**Sus scrofa ICMT Protein-S-isoprenylcysteine O-methyltransferase**

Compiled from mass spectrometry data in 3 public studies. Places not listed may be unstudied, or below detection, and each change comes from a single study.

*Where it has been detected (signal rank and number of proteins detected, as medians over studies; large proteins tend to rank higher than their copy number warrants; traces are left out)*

  breast; rank 690 of 2200 (1 study)
  pancreas; rank 4000 of 6900 (1 study)
  pancreatic ductal organoids; rank 5000 of 8300 (1 study)